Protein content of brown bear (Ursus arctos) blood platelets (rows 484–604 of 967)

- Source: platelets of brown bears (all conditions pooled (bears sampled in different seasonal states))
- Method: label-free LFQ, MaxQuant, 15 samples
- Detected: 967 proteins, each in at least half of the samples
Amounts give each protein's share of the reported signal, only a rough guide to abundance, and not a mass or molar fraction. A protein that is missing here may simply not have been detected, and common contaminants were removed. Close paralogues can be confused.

{"Rank": 484, "Gene or accession": "LOC11324852", "Protein name": "cAMP-dependent protein kinase type I-beta regulatory subunit isoform X2", "Share (ppm)": 51, "Found in": "12/15"}
{"Rank": 485, "Gene or accession": "IMPDH", "Protein name": "Inosine-5-monophosphate dehydrogenase", "Share (ppm)": 51, "Found in": "14/15"}
{"Rank": 486, "Gene or accession": "SACM1", "Protein name": "phosphatidylinositide phosphatase SAC1 isoform X1", "Share (ppm)": 51, "Found in": "12/15"}
{"Rank": 487, "Gene or accession": "A0A3Q7WWK1", "Protein name": "protein FAM177A1", "Share (ppm)": 51, "Found in": "13/15"}
{"Rank": 488, "Gene or accession": "UGP", "Protein name": "UTP--glucose-1-phosphate uridylyltransferase", "Share (ppm)": 51, "Found in": "14/15"}
{"Rank": 489, "Gene or accession": "PHB", "Protein name": "Prohibitin", "Share (ppm)": 50, "Found in": "13/15"}
{"Rank": 490, "Gene or accession": "PGL", "Protein name": "6-phosphogluconolactonase", "Share (ppm)": 49, "Found in": "15/15"}
{"Rank": 491, "Gene or accession": "A0A3Q7W092", "Protein name": "nck-associated protein 1", "Share (ppm)": 49, "Found in": "14/15"}
{"Rank": 492, "Gene or accession": "S100A", "Protein name": "Protein S100", "Share (ppm)": 49, "Found in": "10/15"}
{"Rank": 493, "Gene or accession": "RANBP", "Protein name": "ran-specific GTPase-activating protein isoform X2", "Share (ppm)": 49, "Found in": "12/15"}
{"Rank": 494, "Gene or accession": "AAR", "Protein name": "alanine--tRNA ligase, cytoplasmic", "Share (ppm)": 49, "Found in": "15/15"}
{"Rank": 495, "Gene or accession": "RD", "Protein name": "radixin isoform X1", "Share (ppm)": 49, "Found in": "14/15"}
{"Rank": 496, "Gene or accession": "LOC11326754", "Protein name": "cytochrome b-c1 complex subunit 2, mitochondrial isoform X1", "Share (ppm)": 49, "Found in": "11/15"}
{"Rank": 497, "Gene or accession": "STRA", "Protein name": "serine-threonine kinase receptor-associated protein", "Share (ppm)": 49, "Found in": "15/15"}
{"Rank": 498, "Gene or accession": "PRKG", "Protein name": "cGMP-dependent protein kinase", "Share (ppm)": 49, "Found in": "14/15"}
{"Rank": 499, "Gene or accession": "AD", "Protein name": "adenosine kinase isoform X3", "Share (ppm)": 48, "Found in": "11/15"}
{"Rank": 500, "Gene or accession": "SUMO", "Protein name": "Small ubiquitin-related modifier", "Share (ppm)": 48, "Found in": "12/15"}
{"Rank": 501, "Gene or accession": "A0A3Q7UN33", "Protein name": "NHL repeat-containing protein 2", "Share (ppm)": 48, "Found in": "13/15"}
{"Rank": 502, "Gene or accession": "LOC11326772", "Protein name": "apoptosis-associated speck-like protein containing a CARD isoform X1", "Share (ppm)": 48, "Found in": "12/15"}
{"Rank": 503, "Gene or accession": "PTK", "Protein name": "focal adhesion kinase 1 isoform X4", "Share (ppm)": 48, "Found in": "15/15"}
{"Rank": 504, "Gene or accession": "DDX3", "Protein name": "ATP-dependent RNA helicase DDX3X isoform X2", "Share (ppm)": 48, "Found in": "13/15"}
{"Rank": 505, "Gene or accession": "TMED", "Protein name": "transmembrane emp24 domain-containing protein 2", "Share (ppm)": 48, "Found in": "14/15"}
{"Rank": 506, "Gene or accession": "A0A3Q7WY59", "Protein name": "TBC1 domain family member 13 isoform X1", "Share (ppm)": 48, "Found in": "15/15"}
{"Rank": 507, "Gene or accession": "PDE3", "Protein name": "Phosphodiesterase", "Share (ppm)": 48, "Found in": "14/15"}
{"Rank": 508, "Gene or accession": "TALDO", "Protein name": "Transaldolase", "Share (ppm)": 48, "Found in": "11/15"}
{"Rank": 509, "Gene or accession": "LOC11324861", "Protein name": "14 kDa phosphohistidine phosphatase", "Share (ppm)": 47, "Found in": "13/15"}
{"Rank": 510, "Gene or accession": "A0A3Q7VFZ8", "Protein name": "basic leucine zipper and W2 domain-containing protein 1 isoform X1", "Share (ppm)": 47, "Found in": "14/15"}
{"Rank": 511, "Gene or accession": "SSBP", "Protein name": "single-stranded DNA-binding protein, mitochondrial", "Share (ppm)": 47, "Found in": "11/15"}
{"Rank": 512, "Gene or accession": "MOG", "Protein name": "mannosyl-oligosaccharide glucosidase", "Share (ppm)": 47, "Found in": "13/15"}
{"Rank": 513, "Gene or accession": "ITIH", "Protein name": "inter-alpha-trypsin inhibitor heavy chain H4 isoform X1", "Share (ppm)": 47, "Found in": "14/15"}
{"Rank": 514, "Gene or accession": "RAR", "Protein name": "arginine--tRNA ligase, cytoplasmic", "Share (ppm)": 46, "Found in": "14/15"}
{"Rank": 515, "Gene or accession": "A0A3Q7V7E1", "Protein name": "Coronin", "Share (ppm)": 46, "Found in": "13/15"}
{"Rank": 516, "Gene or accession": "AP2M", "Protein name": "AP-2 complex subunit mu isoform X2", "Share (ppm)": 46, "Found in": "13/15"}
{"Rank": 517, "Gene or accession": "MGST", "Protein name": "microsomal glutathione S-transferase 3", "Share (ppm)": 46, "Found in": "12/15"}
{"Rank": 518, "Gene or accession": "TXNL", "Protein name": "thioredoxin-like protein 1", "Share (ppm)": 46, "Found in": "14/15"}
{"Rank": 519, "Gene or accession": "STK", "Protein name": "serine/threonine-protein kinase 4 isoform X1", "Share (ppm)": 45, "Found in": "14/15"}
{"Rank": 520, "Gene or accession": "A0A3Q7WY31", "Protein name": "copine-1 isoform X3", "Share (ppm)": 45, "Found in": "14/15"}
{"Rank": 521, "Gene or accession": "PITPN", "Protein name": "phosphatidylinositol transfer protein beta isoform isoform X3", "Share (ppm)": 45, "Found in": "14/15"}
{"Rank": 522, "Gene or accession": "MPS", "Protein name": "Sulfurtransferase", "Share (ppm)": 45, "Found in": "12/15"}
{"Rank": 523, "Gene or accession": "EIF4A", "Protein name": "eukaryotic initiation factor 4A-I isoform X2", "Share (ppm)": 45, "Found in": "12/15"}
{"Rank": 524, "Gene or accession": "HPC", "Protein name": "hippocalcin-like protein 1", "Share (ppm)": 45, "Found in": "12/15"}
{"Rank": 525, "Gene or accession": "PPP1R3", "Protein name": "Protein phosphatase 1 regulatory subunit", "Share (ppm)": 45, "Found in": "12/15"}
{"Rank": 526, "Gene or accession": "LOC11324668", "Protein name": "cytochrome c oxidase subunit 5B, mitochondrial", "Share (ppm)": 45, "Found in": "13/15"}
{"Rank": 527, "Gene or accession": "GG", "Protein name": "Folate gamma-glutamyl hydrolase", "Share (ppm)": 44, "Found in": "13/15"}
{"Rank": 528, "Gene or accession": "A0A3Q7W8T8", "Protein name": "protein phosphatase 1 regulatory subunit 7 isoform X3", "Share (ppm)": 44, "Found in": "12/15"}
{"Rank": 529, "Gene or accession": "C1QB", "Protein name": "complement component 1 Q subcomponent-binding protein, mitochondrial", "Share (ppm)": 44, "Found in": "10/15"}
{"Rank": 530, "Gene or accession": "G", "Protein name": "vitamin D-binding protein", "Share (ppm)": 44, "Found in": "11/15"}
{"Rank": 531, "Gene or accession": "PSMA", "Protein name": "Proteasome subunit alpha type", "Share (ppm)": 44, "Found in": "15/15"}
{"Rank": 532, "Gene or accession": "RAB6", "Protein name": "ras-related protein Rab-6B isoform X3", "Share (ppm)": 43, "Found in": "12/15"}
{"Rank": 533, "Gene or accession": "TES", "Protein name": "calcineurin B homologous protein 3", "Share (ppm)": 43, "Found in": "14/15"}
{"Rank": 534, "Gene or accession": "PPM1", "Protein name": "protein phosphatase 1B isoform X1", "Share (ppm)": 43, "Found in": "13/15"}
{"Rank": 535, "Gene or accession": "OPA", "Protein name": "dynamin-like 120 kDa protein, mitochondrial isoform X4", "Share (ppm)": 43, "Found in": "13/15"}
{"Rank": 536, "Gene or accession": "AIMP", "Protein name": "aminoacyl tRNA synthase complex-interacting multifunctional protein 1 isoform X2", "Share (ppm)": 43, "Found in": "15/15"}
{"Rank": 537, "Gene or accession": "RTC", "Protein name": "RNA-splicing ligase RtcB homolog", "Share (ppm)": 43, "Found in": "14/15"}
{"Rank": 538, "Gene or accession": "OLA", "Protein name": "Obg-like ATPase 1", "Share (ppm)": 43, "Found in": "13/15"}
{"Rank": 539, "Gene or accession": "A0A3Q7W4H9", "Protein name": "mesencephalic astrocyte-derived neurotrophic factor", "Share (ppm)": 42, "Found in": "14/15"}
{"Rank": 540, "Gene or accession": "PFDN", "Protein name": "prefoldin subunit 6", "Share (ppm)": 42, "Found in": "14/15"}
{"Rank": 541, "Gene or accession": "A0A3Q7VDN3", "Protein name": "ribonuclease inhibitor-like", "Share (ppm)": 42, "Found in": "15/15"}
{"Rank": 542, "Gene or accession": "ATP2C", "Protein name": "Calcium-transporting ATPase", "Share (ppm)": 41, "Found in": "14/15"}
{"Rank": 543, "Gene or accession": "PAIC", "Protein name": "multifunctional protein ADE2", "Share (ppm)": 41, "Found in": "15/15"}
{"Rank": 544, "Gene or accession": "SEC22", "Protein name": "vesicle-trafficking protein SEC22b", "Share (ppm)": 41, "Found in": "13/15"}
{"Rank": 545, "Gene or accession": "ABCB", "Protein name": "ATP-binding cassette sub-family B member 6, mitochondrial", "Share (ppm)": 41, "Found in": "10/15"}
{"Rank": 546, "Gene or accession": "SOR", "Protein name": "sorbitol dehydrogenase", "Share (ppm)": 41, "Found in": "14/15"}
{"Rank": 547, "Gene or accession": "CDC42BP", "Protein name": "serine/threonine-protein kinase MRCK beta", "Share (ppm)": 41, "Found in": "15/15"}
{"Rank": 548, "Gene or accession": "PPP3C", "Protein name": "Serine/threonine-protein phosphatase", "Share (ppm)": 41, "Found in": "13/15"}
{"Rank": 549, "Gene or accession": "PAK", "Protein name": "Non-specific serine/threonine protein kinase", "Share (ppm)": 41, "Found in": "13/15"}
{"Rank": 550, "Gene or accession": "MTD", "Protein name": "protein LYRIC isoform X3", "Share (ppm)": 40, "Found in": "14/15"}
{"Rank": 551, "Gene or accession": "A0A3Q7WHY1", "Protein name": "UPF0587 protein C1orf123 homolog isoform X1", "Share (ppm)": 40, "Found in": "11/15"}
{"Rank": 552, "Gene or accession": "A0A3Q7Y0D1", "Protein name": "hydroxysteroid dehydrogenase-like protein 2 isoform X3", "Share (ppm)": 40, "Found in": "14/15"}
{"Rank": 553, "Gene or accession": "HINT", "Protein name": "histidine triad nucleotide-binding protein 1", "Share (ppm)": 40, "Found in": "10/15"}
{"Rank": 554, "Gene or accession": "ARL6IP", "Protein name": "PRA1 family protein", "Share (ppm)": 40, "Found in": "10/15"}
{"Rank": 555, "Gene or accession": "M6P", "Protein name": "cation-dependent mannose-6-phosphate receptor", "Share (ppm)": 40, "Found in": "14/15"}
{"Rank": 556, "Gene or accession": "DNAJB", "Protein name": "dnaJ homolog subfamily B member 2 isoform X1", "Share (ppm)": 40, "Found in": "13/15"}
{"Rank": 557, "Gene or accession": "PPP6R", "Protein name": "serine/threonine-protein phosphatase 6 regulatory subunit 3 isoform X12", "Share (ppm)": 39, "Found in": "13/15"}
{"Rank": 558, "Gene or accession": "VAR", "Protein name": "valine--tRNA ligase", "Share (ppm)": 39, "Found in": "15/15"}
{"Rank": 559, "Gene or accession": "DDHD", "Protein name": "phospholipase DDHD2", "Share (ppm)": 39, "Found in": "13/15"}
{"Rank": 560, "Gene or accession": "A0A3Q7VWC4", "Protein name": "centrosomal protein of 170 kDa", "Share (ppm)": 38, "Found in": "14/15"}
{"Rank": 561, "Gene or accession": "A0A3Q7WHG5", "Protein name": "DCN1-like protein", "Share (ppm)": 38, "Found in": "9/15"}
{"Rank": 562, "Gene or accession": "DOCK", "Protein name": "dedicator of cytokinesis protein 8 isoform X3", "Share (ppm)": 38, "Found in": "14/15"}
{"Rank": 563, "Gene or accession": "GLO", "Protein name": "Lactoylglutathione lyase", "Share (ppm)": 38, "Found in": "10/15"}
{"Rank": 564, "Gene or accession": "LOC11324098", "Protein name": "cytochrome c oxidase subunit 5A, mitochondrial", "Share (ppm)": 37, "Found in": "9/15"}
{"Rank": 565, "Gene or accession": "ARCN", "Protein name": "Coatomer subunit delta", "Share (ppm)": 37, "Found in": "13/15"}
{"Rank": 566, "Gene or accession": "GSTO", "Protein name": "glutathione S-transferase omega-1", "Share (ppm)": 37, "Found in": "13/15"}
{"Rank": 567, "Gene or accession": "KSR", "Protein name": "kinase suppressor of Ras 1 isoform X3", "Share (ppm)": 37, "Found in": "13/15"}
{"Rank": 568, "Gene or accession": "A0A3Q7WVY8", "Protein name": "GRIP1-associated protein 1", "Share (ppm)": 37, "Found in": "15/15"}
{"Rank": 569, "Gene or accession": "SEC31", "Protein name": "protein transport protein Sec31A isoform X9", "Share (ppm)": 37, "Found in": "13/15"}
{"Rank": 570, "Gene or accession": "TPD52L", "Protein name": "tumor protein D54 isoform X4", "Share (ppm)": 37, "Found in": "12/15"}
{"Rank": 571, "Gene or accession": "TMED1", "Protein name": "transmembrane emp24 domain-containing protein 10", "Share (ppm)": 36, "Found in": "12/15"}
{"Rank": 572, "Gene or accession": "EPB4", "Protein name": "protein 4.1 isoform X13", "Share (ppm)": 36, "Found in": "14/15"}
{"Rank": 573, "Gene or accession": "RAB5", "Protein name": "ras-related protein Rab-5C", "Share (ppm)": 36, "Found in": "14/15"}
{"Rank": 574, "Gene or accession": "RGC", "Protein name": "regulator of cell cycle RGCC", "Share (ppm)": 36, "Found in": "11/15"}
{"Rank": 575, "Gene or accession": "PSMD", "Protein name": "26S proteasome non-ATPase regulatory subunit 2", "Share (ppm)": 36, "Found in": "12/15"}
{"Rank": 576, "Gene or accession": "ASRGL", "Protein name": "isoaspartyl peptidase/L-asparaginase", "Share (ppm)": 35, "Found in": "14/15"}
{"Rank": 577, "Gene or accession": "AK", "Protein name": "GTP:AMP phosphotransferase AK3, mitochondrial", "Share (ppm)": 35, "Found in": "13/15"}
{"Rank": 578, "Gene or accession": "PDX", "Protein name": "pyridoxal kinase isoform X2", "Share (ppm)": 35, "Found in": "13/15"}
{"Rank": 579, "Gene or accession": "RAB11FIP", "Protein name": "rab11 family-interacting protein 5 isoform X1", "Share (ppm)": 35, "Found in": "12/15"}
{"Rank": 580, "Gene or accession": "AP1G", "Protein name": "AP-1 complex subunit gamma", "Share (ppm)": 35, "Found in": "11/15"}
{"Rank": 581, "Gene or accession": "ZC3HAV", "Protein name": "", "Share (ppm)": 35, "Found in": "14/15"}
{"Rank": 582, "Gene or accession": "DEN", "Protein name": "Density-regulated protein", "Share (ppm)": 35, "Found in": "10/15"}
{"Rank": 583, "Gene or accession": "WAR", "Protein name": "tryptophan--tRNA ligase, cytoplasmic", "Share (ppm)": 35, "Found in": "12/15"}
{"Rank": 584, "Gene or accession": "LOC11326542", "Protein name": "Signal transducer and activator of transcription", "Share (ppm)": 35, "Found in": "13/15"}
{"Rank": 585, "Gene or accession": "PRKCS", "Protein name": "glucosidase 2 subunit beta isoform X2", "Share (ppm)": 35, "Found in": "10/15"}
{"Rank": 586, "Gene or accession": "RABGAP1", "Protein name": "rab GTPase-activating protein 1 isoform X1", "Share (ppm)": 34, "Found in": "14/15"}
{"Rank": 587, "Gene or accession": "VBP", "Protein name": "Prefoldin subunit 3", "Share (ppm)": 34, "Found in": "11/15"}
{"Rank": 588, "Gene or accession": "ATP5P", "Protein name": "ATP synthase F(0) complex subunit B1, mitochondrial", "Share (ppm)": 34, "Found in": "11/15"}
{"Rank": 589, "Gene or accession": "PPP2C", "Protein name": "Serine/threonine-protein phosphatase", "Share (ppm)": 34, "Found in": "11/15"}
{"Rank": 590, "Gene or accession": "LOC11324488", "Protein name": "glutathione S-transferase Mu 4-like", "Share (ppm)": 34, "Found in": "9/15"}
{"Rank": 591, "Gene or accession": "NN", "Protein name": "NAD(P) transhydrogenase, mitochondrial", "Share (ppm)": 33, "Found in": "14/15"}
{"Rank": 592, "Gene or accession": "RRBP", "Protein name": "ribosome-binding protein 1 isoform X1", "Share (ppm)": 33, "Found in": "10/15"}
{"Rank": 593, "Gene or accession": "ELO", "Protein name": "elongin-B", "Share (ppm)": 33, "Found in": "10/15"}
{"Rank": 594, "Gene or accession": "PMM", "Protein name": "Phosphomannomutase", "Share (ppm)": 33, "Found in": "13/15"}
{"Rank": 595, "Gene or accession": "A0A3Q7Y493", "Protein name": "protein NipSnap homolog 2", "Share (ppm)": 33, "Found in": "10/15"}
{"Rank": 596, "Gene or accession": "ERP2", "Protein name": "Endoplasmic reticulum resident protein 29", "Share (ppm)": 33, "Found in": "10/15"}
{"Rank": 597, "Gene or accession": "GLR", "Protein name": "glutaredoxin-1", "Share (ppm)": 33, "Found in": "13/15"}
{"Rank": 598, "Gene or accession": "ATL", "Protein name": "atlastin-3 isoform X2", "Share (ppm)": 33, "Found in": "10/15"}
{"Rank": 599, "Gene or accession": "C", "Protein name": "complement C3", "Share (ppm)": 33, "Found in": "12/15"}
{"Rank": 600, "Gene or accession": "A0A3Q7VG78", "Protein name": "Perilipin", "Share (ppm)": 33, "Found in": "14/15"}
{"Rank": 601, "Gene or accession": "TRPC", "Protein name": "short transient receptor potential channel 6", "Share (ppm)": 33, "Found in": "14/15"}
{"Rank": 602, "Gene or accession": "GATD3", "Protein name": "glutamine amidotransferase-like class 1 domain-containing protein 3A, mitochondrial isoform X1", "Share (ppm)": 33, "Found in": "14/15"}
{"Rank": 603, "Gene or accession": "DYNC1I", "Protein name": "cytoplasmic dynein 1 intermediate chain 2 isoform X2", "Share (ppm)": 33, "Found in": "13/15"}
{"Rank": 604, "Gene or accession": "LOC11324900", "Protein name": "eukaryotic translation initiation factor 2 subunit 3", "Share (ppm)": 32, "Found in": "15/15"}